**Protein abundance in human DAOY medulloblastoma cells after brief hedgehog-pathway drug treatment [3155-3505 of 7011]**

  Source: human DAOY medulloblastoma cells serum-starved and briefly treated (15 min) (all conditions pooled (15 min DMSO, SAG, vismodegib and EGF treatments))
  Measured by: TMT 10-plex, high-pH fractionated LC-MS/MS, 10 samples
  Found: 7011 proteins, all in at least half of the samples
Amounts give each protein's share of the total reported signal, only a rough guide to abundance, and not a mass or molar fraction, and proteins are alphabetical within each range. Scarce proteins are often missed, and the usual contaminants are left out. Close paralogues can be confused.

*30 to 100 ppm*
Gene name,Accession,Protein
AAMP,Q13685,Angio-associated migratory cell protein
ABHD10,Q9NUJ1,"Palmitoyl-protein thioesterase ABHD10, mitochondrial"
ABLIM1,O14639,Actin-binding LIM protein 1
ABRAXAS2,Q15018,BRISC complex subunit Abraxas 2
ACACA,Q13085,Acetyl-CoA carboxylase 1
ACP2,P11117,Lysosomal acid phosphatase
ACSF2,Q96CM8,"Medium-chain acyl-CoA ligase ACSF2, mitochondrial"
ACY1,Q03154,Aminoacylase-1
ADAM17,P78536,Disintegrin and metalloproteinase domain-containing protein 17
ADAM9,Q13443,Disintegrin and metalloproteinase domain-containing protein 9
ADO,Q96SZ5,2-aminoethanethiol dioxygenase
AFDN,P55196,Afadin
AHCTF1,Q8WYP5,Protein ELYS
AHNAK2,Q8IVF2,Protein AHNAK2
ALG1,Q9BT22,Chitobiosyldiphosphodolichol beta-mannosyltransferase
ALG9,Q9H6U8,"Alpha-1,2-mannosyltransferase ALG9"
ANAPC5,Q9UJX4,Anaphase-promoting complex subunit 5
APOE,P02649,Apolipoprotein E
APPL1,Q9UKG1,DCC-interacting protein 13-alpha
ARB2A,Q8WUF8,Cotranscriptional regulator ARB2A
ARFGEF1,Q9Y6D6,Brefeldin A-inhibited guanine nucleotide-exchange protein 1
ARHGAP29,Q52LW3,Rho GTPase-activating protein 29
ARID1B,Q8NFD5,AT-rich interactive domain-containing protein 1B
ARMH3,Q5T2E6,Armadillo-like helical domain-containing protein 3
ASAP2,O43150,"Arf-GAP with SH3 domain, ANK repeat and PH domain-containing protein 2"
ASF1A,Q9Y294,Histone chaperone ASF1A
ATG12,O94817,Ubiquitin-like protein ATG12
ATG5,Q9H1Y0,Autophagy protein 5
BAK1,Q16611,Bcl-2 homologous antagonist/killer
BCAT1,P54687,"Branched-chain-amino-acid aminotransferase, cytosolic"
BRAP,Q7Z569,BRCA1-associated protein
BRD8,Q9H0E9,Bromodomain-containing protein 8
BUD23,O43709,18S rRNA (guanine-N(7))-methyltransferase
C11orf54,Q9H0W9,Ester hydrolase C11orf54
CARM1,Q86X55,Histone-arginine methyltransferase CARM1
CASP1,P29466,Caspase-1
CASP7,P55210,Caspase-7
CCNY,Q8ND76,Cyclin-Y
CD46,P15529,Membrane cofactor protein
CDC25C,P30307,M-phase inducer phosphatase 3
CDCA3,Q99618,Cell division cycle-associated protein 3
CDCA8,Q53HL2,Borealin
CDK12,Q9NYV4,Cyclin-dependent kinase 12
CDK13,Q14004,Cyclin-dependent kinase 13
CEBPZOS,A8MTT3,Protein CEBPZOS
CENPB,P07199,Major centromere autoantigen B
CEP85,Q6P2H3,Centrosomal protein of 85 kDa
CETN3,O15182,Centrin-3
CHAF1B,Q13112,Chromatin assembly factor 1 subunit B
CHCHD6,Q9BRQ6,MICOS complex subunit MIC25
CHD3,Q12873,Chromodomain-helicase-DNA-binding protein 3
CHEK2,O96017,Serine/threonine-protein kinase Chk2
CKS2,P33552,Cyclin-dependent kinases regulatory subunit 2
CLPP,Q16740,"ATP-dependent Clp protease proteolytic subunit, mitochondrial"
CLUH,O75153,Clustered mitochondria protein homolog
CNN1,P51911,Calponin-1
CNOT10,Q9H9A5,CCR4-NOT transcription complex subunit 10
CNOT2,Q9NZN8,CCR4-NOT transcription complex subunit 2
COA1,Q9GZY4,Cytochrome c oxidase assembly factor 1 homolog
COA6,Q5JTJ3,Cytochrome c oxidase assembly factor 6 homolog
COG1,Q8WTW3,Conserved oligomeric Golgi complex subunit 1
COG7,P83436,Conserved oligomeric Golgi complex subunit 7
COG8,Q96MW5,Conserved oligomeric Golgi complex subunit 8
COMMD10,Q9Y6G5,COMM domain-containing protein 10
COMMD7,Q86VX2,COMM domain-containing protein 7
COPS8,Q99627,COP9 signalosome complex subunit 8
COQ9,O75208,"Ubiquinone biosynthesis protein COQ9, mitochondrial"
CORO7,P57737,Coronin-7
COX15,Q7KZN9,Heme A synthase COX15
COX7A2L,O14548,"Cytochrome c oxidase subunit 7A2-like, mitochondrial"
COX7C,P15954,"Cytochrome c oxidase subunit 7C, mitochondrial"
CSNK1A1,P48729,Casein kinase I isoform alpha
CTNNAL1,Q9UBT7,Alpha-catulin
CUSTOS,Q96C57,Protein CUSTOS
DAXX,Q9UER7,Death domain-associated protein 6
DCP1B,Q8IZD4,mRNA-decapping enzyme 1B
DDX41,Q9UJV9,Probable ATP-dependent RNA helicase DDX41
DGUOK,Q16854,"Deoxyguanosine kinase, mitochondrial"
DLGAP5,Q15398,Disks large-associated protein 5
DNAAF5,Q86Y56,Dynein axonemal assembly factor 5
DNAJB4,Q9UDY4,DnaJ homolog subfamily B member 4
DSC2,Q02487,Desmocollin-2
DUSP3,P51452,Dual specificity protein phosphatase 3
EDC3,Q96F86,Enhancer of mRNA-decapping protein 3
EDIL3,O43854,EGF-like repeat and discoidin I-like domain-containing protein 3
EMC1,Q8N766,ER membrane protein complex subunit 1
EMC10,Q5UCC4,ER membrane protein complex subunit 10
EML2,O95834,Echinoderm microtubule-associated protein-like 2
ENOPH1,Q9UHY7,Enolase-phosphatase E1
ENPP4,Q9Y6X5,Bis(5'-adenosyl)-triphosphatase ENPP4
EPS15,P42566,Epidermal growth factor receptor substrate 15
ETFDH,Q16134,"Electron transfer flavoprotein-ubiquinone oxidoreductase, mitochondrial"
EXOC2,Q96KP1,Exocyst complex component 2
FAH,P16930,Fumarylacetoacetase
FAHD1,Q6P587,"Oxaloacetate tautomerase FAHD1, mitochondrial"
FAM114A2,Q9NRY5,Protein FAM114A2
FAM20B,O75063,Glycosaminoglycan xylosylkinase
FAM32A,Q9Y421,Protein FAM32A
FAM91A1,Q658Y4,Protein FAM91A1
FBLIM1,Q8WUP2,Filamin-binding LIM protein 1
FBXO3,Q9UK99,F-box only protein 3
FCF1,Q9Y324,rRNA-processing protein FCF1 homolog
FDXR,P22570,"NADPH:adrenodoxin oxidoreductase, mitochondrial"
FKBP14,Q9NWM8,Peptidyl-prolyl cis-trans isomerase FKBP14
FNBP4,Q8N3X1,Formin-binding protein 4
FUNDC2,Q9BWH2,FUN14 domain-containing protein 2
GABPB1,Q06547,GA-binding protein subunit beta-1
GALM,Q96C23,Galactose mutarotase
GAMT,Q14353,Guanidinoacetate N-methyltransferase
GAS1,P54826,Growth arrest-specific protein 1
GATB,O75879,"Glutamyl-tRNA(Gln) amidotransferase subunit B, mitochondrial"
GCC2,Q8IWJ2,GRIP and coiled-coil domain-containing protein 2
GID8,Q9NWU2,Glucose-induced degradation protein 8 homolog
GIPC1,O14908,PDZ domain-containing protein GIPC1
GIT1,Q9Y2X7,ARF GTPase-activating protein GIT1
GIT2,Q14161,ARF GTPase-activating protein GIT2
GMEB1,Q9Y692,Glucocorticoid modulatory element-binding protein 1
GNAQ,P50148,Guanine nucleotide-binding protein G(q) subunit alpha
GNPNAT1,Q96EK6,Glucosamine 6-phosphate N-acetyltransferase
GOLGA4,Q13439,Golgin subfamily A member 4
GOLPH3L,Q9H4A5,Golgi phosphoprotein 3-like
GPRC5C,Q9NQ84,G-protein coupled receptor family C group 5 member C
GPRIN1,Q7Z2K8,G protein-regulated inducer of neurite outgrowth 1
GTF3C3,Q9Y5Q9,General transcription factor 3C polypeptide 3
HEBP1,Q9NRV9,Heme-binding protein 1
HOMER3,Q9NSC5,Homer protein homolog 3
HOOK3,Q86VS8,Protein Hook homolog 3
HS1BP3,Q53T59,HCLS1-binding protein 3
HSBP1,O75506,Heat shock factor-binding protein 1
HSCB,Q8IWL3,Iron-sulfur cluster co-chaperone protein HscB
HSP90AB2P,Q58FF8,Putative heat shock protein HSP 90-beta 2
IDH3G,P51553,"Isocitrate dehydrogenase [NAD] subunit gamma, mitochondrial"
IMPACT,Q9P2X3,Protein IMPACT
INCENP,Q9NQS7,Inner centromere protein
INPP1,P49441,Inositol polyphosphate 1-phosphatase
INTS1,Q8N201,Integrator complex subunit 1
INTS11,Q5TA45,Integrator complex subunit 11
IRAK4,Q9NWZ3,Interleukin-1 receptor-associated kinase 4
ITPR2,Q14571,"Inositol 1,4,5-trisphosphate-gated calcium channel ITPR2"
ITSN1,Q15811,Intersectin-1
JPT1,Q9UK76,Jupiter microtubule associated homolog 1
KDM2A,Q9Y2K7,Lysine-specific demethylase 2A
KDSR,Q06136,3-ketodihydrosphingosine reductase
KIAA0319L,Q8IZA0,Dyslexia-associated protein KIAA0319-like protein
KIF2C,Q99661,Kinesin-like protein KIF2C
LAGE3,Q14657,EKC/KEOPS complex subunit LAGE3
LAMA4,Q16363,Laminin subunit alpha-4
LAMC1,P11047,Laminin subunit gamma-1
LENG8,Q96PV6,Leukocyte receptor cluster member 8
LIAT1,Q6ZQX7,Protein LIAT1
LLGL1,Q15334,Lethal(2) giant larvae protein homolog 1
LNPEP,Q9UIQ6,Leucyl-cystinyl aminopeptidase
LNPK,Q9C0E8,Endoplasmic reticulum junction formation protein lunapark
LPCAT1,Q8NF37,Lysophosphatidylcholine acyltransferase 1
LPIN1,Q14693,Phosphatidate phosphatase LPIN1
LRRC41,Q15345,Leucine-rich repeat-containing protein 41
LYSMD2,Q8IV50,LysM and putative peptidoglycan-binding domain-containing protein 2
MAF1,Q9H063,Repressor of RNA polymerase III transcription MAF1 homolog
MAN2C1,Q9NTJ4,Alpha-mannosidase 2C1
MAOB,P27338,Amine oxidase [flavin-containing] B
MAP1A,P78559,Microtubule-associated protein 1A
MAP2K1,Q02750,Dual specificity mitogen-activated protein kinase kinase 1
MAP4K5,Q9Y4K4,Mitogen-activated protein kinase kinase kinase kinase 5
MCMBP,Q9BTE3,Mini-chromosome maintenance complex-binding protein
MCUR1,Q96AQ8,Mitochondrial calcium uniporter regulator 1
MDP1,Q86V88,Magnesium-dependent phosphatase 1
ME2,P23368,"NAD-dependent malic enzyme, mitochondrial"
MEAF6,Q9HAF1,Chromatin modification-related protein MEAF6
MECP2,P51608,Methyl-CpG-binding protein 2
MED8,Q96G25,Mediator of RNA polymerase II transcription subunit 8
MED9,Q9NWA0,Mediator of RNA polymerase II transcription subunit 9
MELTF,P08582,Melanotransferrin
METTL16,Q86W50,RNA N(6)-adenosine-methyltransferase METTL16
MGME1,Q9BQP7,Mitochondrial genome maintenance exonuclease 1
MICAL1,Q8TDZ2,[F-actin]-monooxygenase MICAL1
MICAL2,O94851,[F-actin]-monooxygenase MICAL2
MIS18BP1,Q6P0N0,Mis18-binding protein 1
MMS19,Q96T76,MMS19 nucleotide excision repair protein homolog
MMTAG2,Q9BU76,Multiple myeloma tumor-associated protein 2
MPZL1,O95297,Myelin protein zero-like protein 1
MRPL13,Q9BYD1,Large ribosomal subunit protein uL13m
MSH3,P20585,DNA mismatch repair protein Msh3
MT-ATP6,P00846,ATP synthase F(0) complex subunit a
MTCH1,Q9NZJ7,Mitochondrial carrier homolog 1
MTERF4,Q7Z6M4,"Transcription termination factor 4, mitochondrial"
MTG1,Q9BT17,Mitochondrial ribosome-associated GTPase 1
MTX1,Q13505,Metaxin-1
MTX3,Q5HYI7,Metaxin-3
NAA10,P41227,N-alpha-acetyltransferase 10
NAA20,P61599,N-alpha-acetyltransferase 20
NARS2,Q96I59,Asparaginyl-tRNA synthetase
NCS1,P62166,Neuronal calcium sensor 1
NDUFA12,Q9UI09,NADH dehydrogenase [ubiquinone] 1 alpha subcomplex subunit 12
NDUFA3,O95167,NADH dehydrogenase [ubiquinone] 1 alpha subcomplex subunit 3
NDUFAF7,Q7L592,"Protein arginine methyltransferase NDUFAF7, mitochondrial"
NEGR1,Q7Z3B1,Neuronal growth regulator 1
NIT1,Q86X76,Deaminated glutathione amidase
NME2,P22392,Nucleoside diphosphate kinase B
NMT2,O60551,Glycylpeptide N-tetradecanoyltransferase 2
NOB1,Q9ULX3,RNA-binding protein NOB1
NOL11,Q9H8H0,Nucleolar protein 11
NOM1,Q5C9Z4,Nucleolar MIF4G domain-containing protein 1
NOTCH2,Q04721,Neurogenic locus notch homolog protein 2
NR3C1,P04150,Glucocorticoid receptor
NSD2,O96028,Histone-lysine N-methyltransferase NSD2
NSMCE3,Q96MG7,Non-structural maintenance of chromosomes element 3 homolog
NUBP1,P53384,Cytosolic Fe-S cluster assembly factor NUBP1
NUDT1,P36639,Oxidized purine nucleoside triphosphate hydrolase
NUP188,Q5SRE5,Nucleoporin NUP188
OASL,Q15646,2'-5'-oligoadenylate synthase-like protein
OBSL1,O75147,Obscurin-like protein 1
OGT,O15294,UDP-N-acetylglucosamine--peptide N-acetylglucosaminyltransferase 110 kDa subunit
OPA3,Q9H6K4,Optic atrophy 3 protein
ORC3,Q9UBD5,Origin recognition complex subunit 3
OSBPL9,Q96SU4,Oxysterol-binding protein-related protein 9
PACSIN3,Q9UKS6,Protein kinase C and casein kinase substrate in neurons protein 3
PBK,Q96KB5,Lymphokine-activated killer T-cell-originated protein kinase
PCYOX1L,Q8NBM8,Prenylcysteine oxidase 1-like
PDK3,Q15120,"[Pyruvate dehydrogenase (acetyl-transferring)] kinase isozyme 3, mitochondrial"
PDXDC1,Q6P996,Pyridoxal-dependent decarboxylase domain-containing protein 1
PHC2,Q8IXK0,Polyhomeotic-like protein 2
PHF14,O94880,PHD finger protein 14
PHIP,Q8WWQ0,PH-interacting protein
PIK3R2,O00459,Phosphatidylinositol 3-kinase regulatory subunit beta
PIR,O00625,Pirin
PISD,Q9UG56,"Phosphatidylserine decarboxylase proenzyme, mitochondrial"
PNISR,Q8TF01,Arginine/serine-rich protein PNISR
PNPLA6,Q8IY17,Patatin-like phospholipase domain-containing protein 6
PNPLA8,Q9NP80,Calcium-independent phospholipase A2-gamma
POLD3,Q15054,DNA polymerase delta subunit 3
POLDIP2,Q9Y2S7,Polymerase delta-interacting protein 2
PPA2,Q9H2U2,"Inorganic pyrophosphatase 2, mitochondrial"
PPP1R13L,Q8WUF5,RelA-associated inhibitor
PPP1R21,Q6ZMI0,Protein phosphatase 1 regulatory subunit 21
PRC1,O43663,Protein regulator of cytokinesis 1
PREB,Q9HCU5,Guanine nucleotide-exchange factor SEC12
PRKD2,Q9BZL6,Serine/threonine-protein kinase D2
PRKRA,O75569,Interferon-inducible double-stranded RNA-dependent protein kinase activator A
PRORP,O15091,Mitochondrial ribonuclease P catalytic subunit
PTGR2,Q8N8N7,Prostaglandin reductase 2
QPCTL,Q9NXS2,Glutaminyl-peptide cyclotransferase-like protein
RAB34,Q9BZG1,Ras-related protein Rab-34
RAB6A,P20340,Ras-related protein Rab-6A
RACGAP1,Q9H0H5,Rac GTPase-activating protein 1
RAP2B,P61225,Ras-related protein Rap-2b
RBBP6,Q7Z6E9,E3 ubiquitin-protein ligase RBBP6
RBBP9,O75884,Serine hydrolase RBBP9
RBIS,Q8N0T1,Ribosomal biogenesis factor
RBM34,P42696,RNA-binding protein 34
RCOR1,Q9UKL0,REST corepressor 1
RECQL5,O94762,ATP-dependent DNA helicase Q5
RMC1,Q96DM3,Regulator of MON1-CCZ1 complex
RMI2,Q96E14,RecQ-mediated genome instability protein 2
RNF113A,O15541,E3 ubiquitin-protein ligase RNF113A
RNF14,Q9UBS8,E3 ubiquitin-protein ligase RNF14
RPAP2,Q8IXW5,Putative RNA polymerase II subunit B1 CTD phosphatase RPAP2
RPS6KA3,P51812,Ribosomal protein S6 kinase alpha-3
RRP8,O43159,Ribosomal RNA-processing protein 8
RSRC1,Q96IZ7,Serine/Arginine-related protein 53
RSRC2,Q7L4I2,Arginine/serine-rich coiled-coil protein 2
RTF2,Q9BY42,Replication termination factor 2
SAMD1,Q6SPF0,Sterile alpha motif domain-containing protein 1
SCFD2,Q8WU76,Sec1 family domain-containing protein 2
SCRN3,Q0VDG4,Secernin-3
SETD1A,O15047,Histone-lysine N-methyltransferase SETD1A
SH3GLB2,Q9NR46,Endophilin-B2
SH3KBP1,Q96B97,SH3 domain-containing kinase-binding protein 1
SIAE,Q9HAT2,Sialate O-acetylesterase
SIGMAR1,Q99720,Sigma non-opioid intracellular receptor 1
SKA1,Q96BD8,SKA complex subunit 1
SLC12A2,P55011,Solute carrier family 12 member 2
SLC25A1,P53007,"Tricarboxylate transport protein, mitochondrial"
SLC35A4,L0R6Q1,SLC35A4 upstream open reading frame protein
SLC35B2,Q8TB61,Adenosine 3'-phospho 5'-phosphosulfate transporter 1
SLC43A3,Q8NBI5,Equilibrative nucleobase transporter 1
SLC44A2,Q8IWA5,Choline transporter-like protein 2
SMAD3,P84022,Mothers against decapentaplegic homolog 3
SMPD4,Q9NXE4,Sphingomyelin phosphodiesterase 4
SNIP1,Q8TAD8,Smad nuclear-interacting protein 1
SOAT1,P35610,Sterol O-acyltransferase 1
SPAG5,Q96R06,Sperm-associated antigen 5
SPAG9,O60271,C-Jun-amino-terminal kinase-interacting protein 4
SPG11,Q96JI7,Spatacsin
SPG21,Q9NZD8,Maspardin
SPOUT1,Q5T280,28S rRNA (uridine-N(3))-methyltransferase
SRBD1,Q8N5C6,S1 RNA-binding domain-containing protein 1
SSU72,Q9NP77,RNA polymerase II subunit A C-terminal domain phosphatase SSU72
STAG1,Q8WVM7,Cohesin subunit SA-1
STAT2,P52630,Signal transducer and activator of transcription 2
STEEP1,Q9H5V9,STING ER exit protein
STING1,Q86WV6,Stimulator of interferon genes protein
STRIP1,Q5VSL9,Striatin-interacting protein 1
STXBP6,Q8NFX7,Syntaxin-binding protein 6
SYNJ1,O43426,Synaptojanin-1
TAF7,Q15545,Transcription initiation factor TFIID subunit 7
TAOK1,Q7L7X3,Serine/threonine-protein kinase TAO1
TBC1D5,Q92609,TBC1 domain family member 5
TCF20,Q9UGU0,Transcription factor 20
TDP2,O95551,Tyrosyl-DNA phosphodiesterase 2
TEAD1,P28347,Transcriptional enhancer factor TEF-1
TERF2IP,Q9NYB0,Telomeric repeat-binding factor 2-interacting protein 1
THEM4,Q5T1C6,Acyl-coenzyme A thioesterase THEM4
TJP2,Q9UDY2,Tight junction protein 2
TMA16,Q96EY4,Translation machinery-associated protein 16
TMEM126A,Q9H061,Transmembrane protein 126A
TMEM209,Q96SK2,Transmembrane protein 209
TMEM70,Q9BUB7,"Transmembrane protein 70, mitochondrial"
TMEM87B,Q96K49,Transmembrane protein 87B
TMF1,P82094,TATA element modulatory factor
TNFAIP2,Q03169,Tumor necrosis factor alpha-induced protein 2
TOLLIP,Q9H0E2,Toll-interacting protein
TOR1B,O14657,Torsin-1B
TP53RK,Q96S44,EKC/KEOPS complex subunit TP53RK
TRABD,Q9H4I3,TraB domain-containing protein
TRAPPC11,Q7Z392,Trafficking protein particle complex subunit 11
TRAPPC4,Q9Y296,Trafficking protein particle complex subunit 4
TRAPPC9,Q96Q05,Trafficking protein particle complex subunit 9
TRIM25,Q14258,E3 ubiquitin/ISG15 ligase TRIM25
TRIP13,Q15645,Pachytene checkpoint protein 2 homolog
TRNAU1AP,Q9NX07,tRNA selenocysteine 1-associated protein 1
TRUB1,Q8WWH5,Pseudouridylate synthase TRUB1
TTC39C,Q8N584,Tetratricopeptide repeat protein 39C
TTC9C,Q8N5M4,Tetratricopeptide repeat protein 9C
TTI1,O43156,TELO2-interacting protein 1 homolog
TUBB6,Q9BUF5,Tubulin beta-6 chain
TUT7,Q5VYS8,Terminal uridylyltransferase 7
TXNDC9,O14530,Thioredoxin domain-containing protein 9
UBA5,Q9GZZ9,Ubiquitin-like modifier-activating enzyme 5
UBAP2,Q5T6F2,Ubiquitin-associated protein 2
UBE2G1,P62253,Ubiquitin-conjugating enzyme E2 G1
UBE3C,Q15386,Ubiquitin-protein ligase E3C
UBL5,Q9BZL1,Ubiquitin-like protein 5
UFM1,P61960,Ubiquitin-fold modifier 1
UPP1,Q16831,Uridine phosphorylase 1
USP11,P51784,Ubiquitin carboxyl-terminal hydrolase 11
USP4,Q13107,Ubiquitin carboxyl-terminal hydrolase 4
VCAN,P13611,Versican core protein
VPS41,P49754,Vacuolar protein sorting-associated protein 41 homolog
VPS51,Q9UID3,Vacuolar protein sorting-associated protein 51 homolog
VWA5A,O00534,von Willebrand factor A domain-containing protein 5A
WDR55,Q9H6Y2,WD repeat-containing protein 55
WIZ,O95785,Protein Wiz
XPO4,Q9C0E2,Exportin-4
XRCC4,Q13426,DNA repair protein XRCC4
XRN1,Q8IZH2,5'-3' exoribonuclease 1
ZCCHC3,Q9NUD5,Zinc finger CCHC domain-containing protein 3
ZCCHC9,Q8N567,Zinc finger CCHC domain-containing protein 9
ZMYM3,Q14202,Zinc finger MYM-type protein 3
ZNF22,P17026,Zinc finger protein 22
ZNF330,Q9Y3S2,Zinc finger protein 330
ZNF512,Q96ME7,Zinc finger protein 512